2-isopropylmalate synthase (leuA) in Streptomyces coelicolor

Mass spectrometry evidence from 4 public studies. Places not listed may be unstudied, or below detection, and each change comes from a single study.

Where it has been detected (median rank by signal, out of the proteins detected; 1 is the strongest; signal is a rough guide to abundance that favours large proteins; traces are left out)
* cultured cells	rank 400 of 1700 (3 studies, 250 to 650)

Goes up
* mycelium of Streptomyces coelicolor M1152 from batch fermentations vs mycelium of Streptomyces coelicolor M145 from batch fermentations | M1152 vs M145 at 33 h after inoculation | 1.8× (n=3)
* Streptomyces coelicolor colonies grown on SFM agar | strain 2H1I vs wild type | 1.6× (n=3)
* Streptomyces coelicolor colonies grown on SFM agar | strain 9H1A vs wild type | 2.4× (n=3)

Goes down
* mycelium of Streptomyces coelicolor M145 from batch fermentations | 41 h vs 29 h after inoculation (after vs before phosphate depletion) | 1.8× (n=3)
* mycelium of Streptomyces coelicolor M1152 from batch fermentations | 65 h vs 33 h after inoculation (after vs before phosphate depletion) | 3.1× (n=3)
* Streptomyces coelicolor A3(2) scbA deletion strains grown on solid 79NG medium | atrA overexpression vs empty vector, both in scbA deletion strain, 27 h | 1.6× (n=3)